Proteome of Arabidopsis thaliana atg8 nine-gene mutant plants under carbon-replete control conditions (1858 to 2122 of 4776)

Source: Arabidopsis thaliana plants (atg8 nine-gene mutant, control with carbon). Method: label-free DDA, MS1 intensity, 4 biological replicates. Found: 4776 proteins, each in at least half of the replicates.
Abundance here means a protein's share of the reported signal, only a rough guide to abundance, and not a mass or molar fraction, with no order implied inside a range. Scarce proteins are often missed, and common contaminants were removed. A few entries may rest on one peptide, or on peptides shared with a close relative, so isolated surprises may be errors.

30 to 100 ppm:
Malonate--CoA ligase (AAE13); Nuclear cap-binding protein subunit 1 (ABH1); Acetyl-CoA acetyltransferase 1 (ACCT1); Actin-depolymerizing factor 1 (ADF1); AP-1 complex subunit mu-2 (AP1M2); Aspartic proteinase A2 (APA2); Aspartyl protease family protein 1 (APF1); 5'-adenylylsulfate reductase 1, chloroplastic (APR1); Uncharacterized protein At1g02080 (At1g02080).
1-aminocyclopropane-1-carboxylate oxidase homolog 3 (At1g06650); At1g07080/F10K1_15 (At1g07080); mRNA-decapping enzyme-like protein (At1g08370); (thale cress) hypothetical protein (At1g09740); (thale cress) hypothetical protein (At1g14960); Coiled-coil domain-containing protein (At1g16210); AT1G20220.1; Alcohol dehydrogenase-like 1 (At1g22430); Protein groES (At1g23100).
COUMARIN SYNTHASE (At1g28680); Carboxyltransferase Interactor1 (At1g42960); Serpin-ZX (At1g47710); AT1G48980.1; Probable LRR receptor-like serine/threonine-protein kinase At1g53430 (At1g53430); AP-1 complex subunit gamma-2 (At1g60070); Putative WEB family protein At1g65010, chloroplastic (At1g65010); calmodulin 4, CALMODULIN 4 (AT1G66410.1); Arginine--tRNA ligase, cytoplasmic (At1g66530).
AR401 (At1g66680); Anthranilate phosphoribosyltransferase (At1g70570); Eukaryotic translation initiation factor 2A (At1g73180); Coatomer subunit beta'-1 (At1g79990); Translocon-associated protein subunit alpha (At2g21160); Uricase (At2g26230); Appr-1-p processing enzyme family protein (At2g40600); ATP synthase E chain (At3g01130); DUF538 family protein (At3g07470).
MD-2-related lipid recognition domain-containing protein / ML domain-containing protein (At3g11780); Probable inactive nicotinamidase At3g16190 (At3g16190); At3g17770 (At3g17770); Pyridoxamine 5'-phosphate oxidase family protein (At3g21140); Clavaminate synthase-like protein At3g21360 (At3g21360); S1 RNA-binding ribosomal protein 1 (AT3G23700.1); AT3G44100.1; Uncharacterized protein At3g46280 (At3g46280); soluble epoxide hydrolase (At3g51000).
Phosphoglycerate mutase family protein (At3g60440); Ankyrin repeat family protein (At4g03470); AT4g21110/F7J7_50 (At4g21110); glucose-6-phosphate 1-epimerase (At4g23730); stomatin-like protein 1 (At4g27585); (thale cress) hypothetical protein (At4g29480); CDK5RAP1-like protein (At4g36390); Acetamidase/Formamidase family protein (At4g37550); Anamorsin homolog (At5g18400).
Protein phosphatase 1 regulatory inhibitor subunit PPP1R7 homolog (At5g19680); Homoserine dehydrogenase (At5g21060); Mevalonate kinase (At5g27450); (thale cress) hypothetical protein (At5g44730); Haloacid dehalogenase-like hydrolase (HAD) superfamily protein (At5g45170); Probable disease resistance protein At5g45510 (At5g45510); HXXXD-type acyl-transferase family protein, BRASSINOSTEROID INACTIVATOR2 (AT5G47950.1); HAD-superfamily hydrolase, subfamily IG, 5'-nucleotidase (At5g48960); Trafficking protein particle complex subunit (At5g58030).
hexenal response 2 (AT5G63620.1); At5g64430 (At5g64430); HXXXD-type acyl-transferase family protein (At5g67150); Branched-chain-amino-acid aminotransferase 5, chloroplastic (BCAT5); Beta-adaptin-like protein A (BETAA-AD); Protein BUNDLE SHEATH DEFECTIVE 2, chloroplastic (BSD2); Carbon catabolite repressor protein 4 homolog 1 (CCR4-1); Basic endochitinase B (CHI-B); Clathrin light chain 2 (CLC2).
Cleavage and polyadenylation specificity factor subunit 3-I (CPSF73-I); COP9 signalosome complex subunit 5a (CSN5A); Cold shock protein 1 (CSP1); Protein CURVATURE THYLAKOID 1A, chloroplastic (CURT1A); Cyclase-like protein 2 (CYCLASE2); Protease Do-like 7 (DEGP7); Dynamin-2B (DRP2B); Dynamin-related protein 3A (DRP3A); Pyruvate dehydrogenase E1 component subunit beta-3, chloroplastic (E1-BETA-2).
Eukaryotic translation initiation factor 5A-3 (ELF5A-3); Cytosolic enolase 3 (ENO3); Eukaryotic peptide chain release factor subunit 1-1 (ERF1-1); Protein ESSENTIAL FOR POTEXVIRUS ACCUMULATION 1 (EXA1); CAAX prenyl protease 1 homolog (FACE1); Bifunctional riboflavin kinase/FMN phosphatase (FHY); 6-phosphofructo-2-kinase/fructose-2,6-bisphosphatase (FKFBP); Gibberellin-regulated protein 1 (GASA1); Protein GID8 homolog (GID8).
GRR1-like protein 1 (GRH1); Glutathione S-transferase U16 (GSTU16); Homocysteine S-methyltransferase 2 (HMT-2); Heat shock 70 kDa protein 2 (HSP70-2); Indole-3-glycerol phosphate synthase, chloroplastic (IGPS); Inositol polyphosphate multikinase beta (IPK2b); L-galactose dehydrogenase (LGALDH); Methylesterase 1 (MES1); Methylesterase 10 (MES10).
Methylesterase 3 (MES3); Adrenodoxin-like protein 2, mitochondrial (MFDX2); GrpE protein homolog 2, mitochondrial (Mge2); Mitochondrial pyruvate carrier 4 (MPC4); Cytochrome b (MT-CYB); Cytosolic Fe-S cluster assembly factor NBP35 (NBP35); Protein NRT1/ PTR FAMILY 8.1 (NPF8.1); Nuclear transport factor 2 (NTF2); Serine--tRNA ligase, chloroplastic/mitochondrial (OVA7).
Proteasome activator subunit 4 (PA200); Protein IN CHLOROPLAST ATPASE BIOGENESIS, chloroplastic (PAB); Proteasome subunit alpha type-7-A (PAD1); Pantothenate kinase 2 (PANK2); Patellin-4 (PATL4); Peptide deformylase 1A, chloroplastic/mitochondrial (PDF1A); Cytochrome b6-f complex iron-sulfur subunit, chloroplastic (petC); Cytochrome b6-f complex subunit 4 (petD); Pyrophosphate--fructose 6-phosphate 1-phosphotransferase subunit beta 2 (PFP-BETA2).
Phytochrome A (PHYA); Aquaporin PIP2-2 (PIP2-2); Probable aquaporin PIP2-4 (PIP2-4); Pinoresinol reductase 2 (PRR2); Ribose-phosphate pyrophosphokinase 1, chloroplastic (PRS1); Ribose-phosphate pyrophosphokinase 5, chloroplastic (PRS5); Photosystem I reaction center subunit VI-2, chloroplastic (PSAH2); Cytochrome b-c1 complex subunit 9, mitochondrial (QCR9); Ran-binding protein 1 homolog c (RANBP1C).
Polyadenylate-binding protein RBP47A (RBP47A); Probable galactinol--sucrose galactosyltransferase 5 (RFS5); Ribonuclease III domain-containing protein RNC1, chloroplastic (RNC1); Large ribosomal subunit protein bL33c (rpl33); Serine carboxypeptidase-like 26 (SCPL26); Protein transport protein SEC23 B (SEC23B); Protein translocase subunit SECA1, chloroplastic (SECA1); Probable inactive shikimate kinase like 2, chloroplastic (SKL2); SEC1 family transport protein SLY1 (SLY1).
24-methylenesterol C-methyltransferase 2 (SMT2); Small ubiquitin-related modifier 2 (SUMO2); Low-specificity L-threonine aldolase 1 (THA1); Phosphomethylpyrimidine synthase, chloroplastic (THIC); Mitochondrial import inner membrane translocase subunit TIM13 (TIM13); Mitochondrial import inner membrane translocase subunit TIM9 (TIM9); Transmembrane 9 superfamily member 2 (TMN2); Mitochondrial import receptor subunit TOM40-1 (TOM40-1); Threonine synthase 2, chloroplastic (TS2).
Tyrosine decarboxylase 2 (TYRDC); Ubiquitin-conjugating enzyme E2 7 (UBC7); Ubiquitin carboxyl-terminal hydrolase 2 (UCH2); UDP-glycosyltransferase 75D1 (UGT75D1); UDP-glycosyltransferase 87A2 (UGT87A2); Probable uridine nucleosidase 2 (URH2); Vacuolar protein sorting-associated protein 32 homolog 2 (VPS32.2); Protein WEAK CHLOROPLAST MOVEMENT UNDER BLUE LIGHT 1 (WEB1); VAMP-like protein YKT61 (YKT61).

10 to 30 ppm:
ABC transporter F family member 3 (ABCF3); Actin-depolymerizing factor 2 (ADF2); Mitochondrial adenine nucleotide transporter ADNT1 (ADNT1); Probable ADP-ribosylation factor GTPase-activating protein AGD9 (AGD9); Aldehyde dehydrogenase family 2 member B7, mitochondrial (ALDH2B7); Alpha-amylase 3, chloroplastic (AMY3); Aminopeptidase P2 (APP2); Protein ASPARTIC PROTEASE IN GUARD CELL 1 (ASPG1); 2-oxoadipate dioxygenase/decarboxylase, chloroplastic (At1g07040); At1g10590/F20B24_1 (At1g10590); UspA domain-containing protein (At1g11360); AT1G20225.1; Uncharacterized protein At1g21065 (At1g21065); (thale cress) hypothetical protein (At1g23440); Small ribosomal subunit protein mS23 (At1g26750); GBF-interacting protein 1 N-terminal domain-containing protein (At1g29370); Probable histone H2A.1 (At1g51060); S-adenosyl-L-methionine-dependent methyltransferases superfamily protein (At1g55450); NAD(P)-binding Rossmann-fold superfamily protein (At1g66800); AT1G72880 protein (At1g72880); RING-type E3 ubiquitin transferase (At2g07020); Damage-control phosphatase At2g17340 (At2g17340); Riboflavin synthase (At2g20690); ARM repeat superfamily protein (At2g26780); Expressed protein (At2g30930); Tyrosine--tRNA ligase 1, cytoplasmic (At2g33840); Uncharacterized protein At2g42710 (At2g42710); Dihydroorotate dehydrogenase (DUF3598) (At2g44760).
Diphthine--ammonia ligase (At3g04480); Pseudouridine synthase family protein (At3g04820); Fes1A (At3g09350); At3g13800 (At3g13800); Uncharacterized protein At3g19990 (At3g19990); Probable methyltransferase PMT1 (At3g23300); Alpha/beta-Hydrolases superfamily protein (At3g47560); N-lysine methyltransferase (At3g56570); Uncharacterized protein At3g62360 (At3g62360); maternal effect embryo arrest 50 (At4g00231); Coatomer subunit zeta-3 (At4g08520); Uncharacterized protein (At4g13180); Uncharacterized protein At4g13200, chloroplastic (At4g13200); Cyclic phosphodiesterase (At4g18930); Pentatricopeptide repeat-containing protein At4g35850, mitochondrial (At4g35850); CALCIUM SENSOR (AT4G38810.2); AT5G08060.1; Proline-tRNA ligase (DUF1680) (At5g12950); Thioredoxin F2, chloroplastic (At5g16400); Eukaryotic translation initiation factor 3 subunit J (At5g37475); Fanconi anemia group I-like protein (At5g49110); TBC1 domain family member 15 (At5g52580); AT5G65760.1; BAG family molecular chaperone regulator 7 (BAG7); Biotin synthase, mitochondrial (BIO2); Protein BOLA4, chloroplastic/mitochondrial (BOLA4); Beta-D-xylosidase 1 (BXL1); CBS domain-containing protein CBSX1, chloroplastic (CBSX1).
Probable chalcone--flavanone isomerase 3 (CHI3); Chalcone synthase (CHS); 3-hydroxyisobutyryl-CoA hydrolase 1 (CHY1); Protein CHLORORESPIRATORY REDUCTION 6, chloroplastic (CRR6); S-sulfo-L-cysteine synthase (O-acetyl-L-serine-dependent), chloroplastic (CS26); COP9 signalosome complex subunit 7 (CSN7); Peptidyl-prolyl cis-trans isomerase CYP19-2 (CYP19-2); Peptidyl-prolyl cis-trans isomerase CYP37, chloroplastic (CYP37); Dicarboxylate transporter 2.1, chloroplastic (DIT2-1); Protein DJ-1 homolog D (DJ1D); Ferredoxin-thioredoxin reductase subunit A2, chloroplastic (FTRA2); Heterodimeric geranylgeranyl pyrophosphate synthase small subunit, chloroplastic (GGR); Glycerol-3-phosphate acyltransferase 9 (GPAT9); Glutaredoxin-C4 (GRXC4); Tetrapyrrole-binding protein, chloroplastic (GUN4); Histone deacetylase 5 (HDA5); Non-canonical heme oxygenase HOZ, chloroplastic (HOZ); Leucine aminopeptidase 3, chloroplastic (LAP3); Mitochondrial Rho GTPase 1 (MIRO1); WD-40 repeat-containing protein MSI2 (MSI2); Peptide methionine sulfoxide reductase B3 (MSRB3); Acyl carrier protein 2, mitochondrial (MTACP2); Oil body-associated protein 1A (OBAP1A); Outer envelope pore protein 16-3, chloroplastic/mitochondrial (OEP163); Methionine--tRNA ligase, chloroplastic/mitochondrial (OVA1); NADP-dependent alkenal double bond reductase P2 (P2); Probable plastid-lipid-associated protein 8, chloroplastic (PAP8); Phenylcoumaran benzylic ether reductase 1 (PCBER1).
Peroxidase 71 (PER71); Peroxisomal membrane protein 11D (PEX11D); Aquaporin PIP1-2 (PIP1-2); Pectinesterase/pectinesterase inhibitor 3 (PME3); Profilin-3 (PRF3); Probable histone-arginine methyltransferase 1.4 (PRMT14); Photosystem I reaction center subunit psaK, chloroplastic (PSAK); Photosystem II repair protein PSB27-H1, chloroplastic (PSB27-1); Uridylate kinase PUMPKIN, chloroplastic (PUMPKIN); Ras-related protein RABE1c (RABE1C); Small ribosomal subunit protein RACK1x (RACK1C); Probable galactinol--sucrose galactosyltransferase 2 (RFS2); DEAD-box ATP-dependent RNA helicase 6 (RH6); 26S proteasome non-ATPase regulatory subunit 3 homolog B (RPN3B); Secretory carrier-associated membrane protein 3 (SCAMP3); Probable inactive shikimate kinase like 1, chloroplastic (SKL1); Thiosulfate/3-mercaptopyruvate sulfurtransferase 2 (STR2); Dolichyl-diphosphooligosaccharide--protein glycosyltransferase subunit STT3A (STT3A); Probable alpha,alpha-trehalose-phosphate synthase [UDP-forming] 8 (TPS8); Ubiquitin carboxyl-terminal hydrolase 3 (UCH3); Cytochrome b-c1 complex subunit Rieske-2, mitochondrial (UCR1-2); UDP-glycosyltransferase 73B1 (UGT73B1); UDP-glycosyltransferase 76B1 (UGT76B1); UDP-glycosyltransferase 76C5 (UGT76C5); UDP-glucuronic acid decarboxylase 5 (UXS5); V-type proton ATPase subunit G2 (VHA-G2); Inositol hexakisphosphate and diphosphoinositol-pentakisphosphate kinase VIP1 (VIP1); Single-stranded DNA-binding protein WHY1, chloroplastic (WHY1).